Title: PA1433 – EAL domain-containing protein, Pseudomonas aeruginosa

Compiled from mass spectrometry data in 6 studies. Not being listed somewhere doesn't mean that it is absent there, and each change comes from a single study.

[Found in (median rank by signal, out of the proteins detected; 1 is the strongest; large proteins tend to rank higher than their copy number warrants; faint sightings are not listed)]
cultured cells (Pseudomonas aeruginosa with Pseudomonas phage WCHPA-P1); rank 1500 of 3400 (1 study)
cultured cells; rank 2300 of 3800 (4 studies, 1600 to 2300)

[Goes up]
Pseudomonas aeruginosa clinical isolate LESB58 grown in cation-adjusted Mueller-Hinton broth; carbenicillin (4 h) vs untreated 4 h control: 3.4x (n=4)